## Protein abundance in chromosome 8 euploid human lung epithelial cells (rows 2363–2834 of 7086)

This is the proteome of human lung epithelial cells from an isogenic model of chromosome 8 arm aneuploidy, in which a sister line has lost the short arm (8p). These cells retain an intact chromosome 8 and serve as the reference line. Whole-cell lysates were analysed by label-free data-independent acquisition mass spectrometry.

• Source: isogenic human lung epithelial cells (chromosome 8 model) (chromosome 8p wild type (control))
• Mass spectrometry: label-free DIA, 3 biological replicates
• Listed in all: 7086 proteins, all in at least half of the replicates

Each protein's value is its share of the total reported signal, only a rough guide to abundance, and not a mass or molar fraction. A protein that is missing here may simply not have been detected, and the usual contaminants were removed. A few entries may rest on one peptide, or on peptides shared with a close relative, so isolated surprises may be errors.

USP9X: 71 ppm; RMDN3: 71 ppm; URB1: 71 ppm; CCDC50: 71 ppm; SUCLG2: 71 ppm; CPSF1: 71 ppm; SCRIB: 71 ppm; HOOK3: 71 ppm; ASL: 71 ppm; NAA25: 71 ppm; MRPL46: 71 ppm; SDF2L1: 71 ppm; TMED2: 71 ppm; RAB3D: 71 ppm; CFAP20: 71 ppm; MEMO1: 71 ppm; RMDN1: 71 ppm; MIEN1: 71 ppm; WDR33: 71 ppm; TMX2: 70 ppm; PDCD2L: 70 ppm; AHCYL1: 70 ppm; CTBP2: 70 ppm; DUSP23: 70 ppm; AKT1S1: 70 ppm; RAB3GAP2: 70 ppm; SNRPB2: 70 ppm; IFI35: 70 ppm.
FOXK1: 70 ppm; INF2: 70 ppm; TSNAX: 70 ppm; RAB38: 70 ppm; RCC1L: 70 ppm; ABHD10: 70 ppm; MRPL15: 70 ppm; HGS: 70 ppm; NPC1: 69 ppm; ATP6V0A1: 69 ppm; LSM14A: 69 ppm; CHAF1A: 69 ppm; CYB5R1: 69 ppm; WDR11: 69 ppm; RETREG3: 69 ppm; NOL7: 69 ppm; GYS1: 69 ppm; NDUFB8: 69 ppm; ARMC6: 69 ppm; PRKCD: 69 ppm; CCDC47: 69 ppm; HEBP1: 69 ppm; TUBGCP3: 69 ppm; LAMB1: 69 ppm; PUM1: 69 ppm; HBS1L: 69 ppm; AP1S1: 69 ppm; GSK3B: 69 ppm.
POLR1E: 69 ppm; SQLE: 69 ppm; KNSTRN: 68 ppm; MAPK14: 68 ppm; EMC7: 68 ppm; NUDT16: 68 ppm; MRPS18A: 68 ppm; C12orf57: 68 ppm; CD55: 68 ppm; MRPL16: 68 ppm; GATAD2A: 68 ppm; MEAK7: 68 ppm; ARL8B: 68 ppm; SPR: 68 ppm; GBF1: 68 ppm; MRPL53: 68 ppm; UBE2A: 68 ppm; LAS1L: 68 ppm; AARSD1: 68 ppm; P3H1: 68 ppm; LRRFIP2: 68 ppm; STK26: 68 ppm; POP1: 68 ppm; SRRM1: 68 ppm; CDC73: 67 ppm; MGAT2: 67 ppm; SERPINE1: 67 ppm; RTF2: 67 ppm.
UBE2R2: 67 ppm; IMP4: 67 ppm; DDX50: 67 ppm; GLRX: 67 ppm; FUNDC2: 67 ppm; PIN4: 67 ppm; ENDOD1: 67 ppm; DNAJC11: 67 ppm; ADPRS: 67 ppm; FMR1: 67 ppm; RBM17: 67 ppm; PCYT2: 67 ppm; TRIM16: 67 ppm; TP63: 67 ppm; SMNDC1: 67 ppm; EPS15L1: 67 ppm; PRPSAP2: 67 ppm; ARFGEF2: 67 ppm; UHRF1: 67 ppm; ASAP2: 67 ppm; METTL2B: 67 ppm; MMUT: 67 ppm; NCAPD2: 67 ppm; PHF6: 67 ppm; UPF2: 66 ppm; SEH1L: 66 ppm; MZT2B: 66 ppm; FLYWCH2: 66 ppm.
EXOSC1: 66 ppm; GTF3C5: 66 ppm; NDUFA7: 66 ppm; AGL: 66 ppm; AGK: 66 ppm; OSGEP: 66 ppm; SLC30A7: 66 ppm; ATP6V1D: 66 ppm; CD47: 66 ppm; FAHD1: 66 ppm; ADNP: 66 ppm; SLC38A1: 66 ppm; SNAPIN: 66 ppm; RANBP3: 66 ppm; NOB1: 66 ppm; CLASP1: 66 ppm; NUP35: 66 ppm; EIF4E2: 66 ppm; QNG1: 66 ppm; SSU72: 66 ppm; ALG5: 66 ppm; PKP2: 66 ppm; DGKA: 66 ppm; TK1: 65 ppm; RPS6KA4: 65 ppm; TEX10: 65 ppm; AUP1: 65 ppm; BACC1: 65 ppm.
RIF1: 65 ppm; NIPSNAP2: 65 ppm; ATP6V1C1: 65 ppm; MRPL54: 65 ppm; SRP19: 65 ppm; MAP3K20: 65 ppm; JUNB: 65 ppm; SH3GLB1: 65 ppm; MRPS24: 65 ppm; ISCU: 65 ppm; NUBP1: 65 ppm; PTK2B: 65 ppm; BUD31: 65 ppm; SF3B4: 65 ppm; ZNF598: 65 ppm; TMEM43: 65 ppm; RBM22: 65 ppm; CUL4A: 65 ppm; GPAA1: 65 ppm; NPTN: 65 ppm; BAG5: 65 ppm; VPS25: 65 ppm; COPS7B: 65 ppm; LIMD1: 64 ppm; NUDT5: 64 ppm; UBFD1: 64 ppm; XRCC4: 64 ppm; TP53RK: 64 ppm.
PRKRA: 64 ppm; ZFR: 64 ppm; POC1B: 64 ppm; AAAS: 64 ppm; FOCAD: 64 ppm; NFS1: 64 ppm; CAMK2D: 64 ppm; WIPF2: 64 ppm; QTRT1: 64 ppm; TRMT61A: 64 ppm; CD82: 64 ppm; PELO: 64 ppm; NAPG: 64 ppm; POLDIP3: 64 ppm; TIMELESS: 64 ppm; GIGYF2: 64 ppm; PRPF6: 64 ppm; CHMP2A: 64 ppm; MTRF1L: 64 ppm; LRRC40: 64 ppm; MCU: 64 ppm; SELENOI: 64 ppm; FAM184B: 64 ppm; APOO: 64 ppm; NDUFB5: 64 ppm; PYCARD: 64 ppm; ERBB2: 64 ppm; NADK2: 64 ppm.
NGLY1: 64 ppm; HIBADH: 64 ppm; FTO: 64 ppm; WDR36: 64 ppm; POLD1: 64 ppm; UBE4B: 63 ppm; ERMP1: 63 ppm; NELFE: 63 ppm; MRPL14: 63 ppm; GUK1: 63 ppm; ARHGEF2: 63 ppm; VKORC1: 63 ppm; DLGAP4: 63 ppm; CARD16: 63 ppm; RPS6KA3: 63 ppm; PEX19: 63 ppm; PDCD4: 63 ppm; UBXN4: 63 ppm; PDXDC1: 63 ppm; S100P: 63 ppm; TPBG: 63 ppm; TIMM8B: 63 ppm; QRICH1: 63 ppm; NUP188: 63 ppm; PRKACA: 63 ppm; SPRYD4: 63 ppm; UBE2O: 63 ppm; DERPC: 63 ppm.
ARFGAP2: 63 ppm; ARHGEF7: 63 ppm; CST3: 63 ppm; MRPS26: 63 ppm; NDUFS6: 63 ppm; NEDD4L: 63 ppm; NT5C2: 63 ppm; SHTN1: 63 ppm; ARL2: 62 ppm; GMPR2: 62 ppm; BPNT1: 62 ppm; LARP7: 62 ppm; RNF40: 62 ppm; DNTTIP2: 62 ppm; PLSCR1: 62 ppm; FLOT1: 62 ppm; ZFP36L1: 62 ppm; HTT: 62 ppm; VAV2: 62 ppm; EXOSC10: 62 ppm; PFKFB2: 62 ppm; ROCK2: 62 ppm; HTRA2: 62 ppm; CHTOP: 62 ppm; UBL4A: 62 ppm; ZPR1: 62 ppm; RRP8: 61 ppm; C11orf68: 61 ppm.
THUMPD1: 61 ppm; COA6: 61 ppm; ATP6V1F: 61 ppm; ARHGAP18: 61 ppm; TXNDC9: 61 ppm; HERC4: 61 ppm; PNKP: 61 ppm; ITGAV: 61 ppm; CRYBG1: 61 ppm; MICALL1: 61 ppm; NAE1: 61 ppm; PHPT1: 61 ppm; CLPX: 61 ppm; TMBIM1: 61 ppm; PEA15: 61 ppm; SFXN3: 61 ppm; HMGN2: 61 ppm; SLC12A4: 61 ppm; PUS1: 61 ppm; UQCRB: 61 ppm; ZMPSTE24: 61 ppm; SF3A2: 61 ppm; TAP1: 61 ppm; CRTAP: 60 ppm; IFT25: 60 ppm; COA7: 60 ppm; SCG2: 60 ppm; GTF3C4: 60 ppm.
RIOX2: 60 ppm; NELFB: 60 ppm; ITPR3: 60 ppm; PTK2: 60 ppm; RAB34: 60 ppm; PLXNB2: 60 ppm; PACSIN3: 60 ppm; LRRC57: 60 ppm; EPS15: 60 ppm; XRCC1: 60 ppm; OGFOD1: 60 ppm; SEC24A: 60 ppm; SPATS2L: 60 ppm; PLOD2: 60 ppm; EPS8L2: 60 ppm; MYO1D: 60 ppm; LAMTOR2: 60 ppm; OAS2: 60 ppm; IFIT2: 60 ppm; KIZ: 60 ppm; GPHN: 60 ppm; LIN7A: 60 ppm; PSME4: 60 ppm; FTH1: 60 ppm; SUPT6H: 60 ppm; MIX23: 60 ppm; VPS45: 60 ppm; LMF2: 60 ppm.
SH3KBP1: 60 ppm; AFG2A: 59 ppm; SMN1: 59 ppm; SF3B5: 59 ppm; HIGD1A: 59 ppm; DERL1: 59 ppm; PI4K2A: 59 ppm; CDK16: 59 ppm; CDK9: 59 ppm; GLG1: 59 ppm; EHBP1L1: 59 ppm; JTB: 59 ppm; MMAB: 59 ppm; AP2A2: 59 ppm; NCAPH: 59 ppm; PDXP: 59 ppm; GRN: 59 ppm; TRIP10: 59 ppm; GADD45GIP1: 59 ppm; CHGA: 59 ppm; SUPT5H: 59 ppm; MST1R: 59 ppm; DDX54: 59 ppm; CCN1: 59 ppm; HLA-B: 59 ppm; BMS1: 59 ppm; GNG10: 58 ppm; ATP13A1: 58 ppm.
TNPO3: 58 ppm; NCBP2: 58 ppm; OSBPL3: 58 ppm; SP100: 58 ppm; DHRS1: 58 ppm; ASAH1: 58 ppm; DHRS7: 58 ppm; PEX6: 58 ppm; TJP1: 58 ppm; SYS1: 58 ppm; NIF3L1: 58 ppm; TMEM70: 58 ppm; STAT3: 58 ppm; PHLDA2: 58 ppm; CHMP3: 58 ppm; NUBP2: 58 ppm; TOLLIP: 58 ppm; DNAJC3: 58 ppm; UCHL1: 58 ppm; CDC123: 58 ppm; YIPF5: 58 ppm; SPAG7: 58 ppm; SRXN1: 58 ppm; YARS2: 58 ppm; PRNP: 58 ppm; PHAX: 58 ppm; AJUBA: 58 ppm; PPT1: 58 ppm.
SYMPK: 58 ppm; EDC3: 58 ppm; YLPM1: 58 ppm; ELAC2: 58 ppm; TSC22D1: 58 ppm; TBC1D15: 58 ppm; PIGK: 58 ppm; PIGS: 58 ppm; AAR2: 58 ppm; ATPAF1: 57 ppm; MRPL3: 57 ppm; NECAP2: 57 ppm; DDAH1: 57 ppm; SRPK2: 57 ppm; ACAA1: 57 ppm; SLC26A2: 57 ppm; TSSC4: 57 ppm; RTF1: 57 ppm; NIT1: 57 ppm; RBMS1: 57 ppm; AGPS: 57 ppm; LANCL2: 57 ppm; DNAAF5: 57 ppm; PURB: 57 ppm; LRRC8A: 57 ppm; SDHD: 57 ppm; IGF2R: 57 ppm; SLAIN2: 57 ppm.
WDFY1: 57 ppm; GTF3C1: 57 ppm; OXA1L: 57 ppm; AURKA: 57 ppm; GHITM: 57 ppm; PTTG1IP: 57 ppm; CDCP1: 57 ppm; BAIAP2L1: 57 ppm; RCL1: 57 ppm; KIF11: 57 ppm; FERMT2: 57 ppm; NTPCR: 56 ppm; ARHGEF16: 56 ppm; TRIP4: 56 ppm; HMGCL: 56 ppm; EXOSC7: 56 ppm; FASTKD2: 56 ppm; ANAPC13: 56 ppm; BCL10: 56 ppm; KGD4: 56 ppm; SWAP70: 56 ppm; LYRM7: 56 ppm; ZNF157: 56 ppm; CCDC43: 56 ppm; KIF2A: 56 ppm; UBA3: 56 ppm; SCARB1: 56 ppm; FAHD2A: 56 ppm.
WDR75: 56 ppm; AIFM2: 56 ppm; MRPS16: 56 ppm; PDIA5: 56 ppm; UBXN7: 56 ppm; MECR: 56 ppm; GCDH: 56 ppm; UBE2G2: 56 ppm; NENF: 56 ppm; PSMG2: 56 ppm; MRPS35: 56 ppm; UBQLN2: 56 ppm; UBE2S: 56 ppm; BABAM2: 56 ppm; MAP1S: 56 ppm; TTC4: 56 ppm; TRMT1: 56 ppm; AAMDC: 56 ppm; UTP3: 56 ppm; MBD2: 56 ppm; MAP1LC3B2/MAP1LC3B: 56 ppm; RNF20: 56 ppm; CNOT9: 56 ppm; RHOD: 55 ppm; TMED7: 55 ppm; MPZL1: 55 ppm; PSMD10: 55 ppm; RHOT2: 55 ppm.
TBC1D2: 55 ppm; CIAO2B: 55 ppm; ARL6IP5: 55 ppm; HTATIP2: 55 ppm; CAVIN3: 55 ppm; QTRT2: 55 ppm; GALNT7: 55 ppm; PAAF1: 55 ppm; HARS2: 55 ppm; COMTD1: 55 ppm; SNTB2: 55 ppm; NCSTN: 55 ppm; NAA35: 55 ppm; MFF: 55 ppm; TTPAL: 55 ppm; GLMN: 55 ppm; RAB9A: 55 ppm; SLC12A6: 55 ppm; CTR9: 55 ppm; GOLGA2: 55 ppm; PTGFRN: 55 ppm; MRPS17: 55 ppm; ACADS: 55 ppm; CD46: 55 ppm.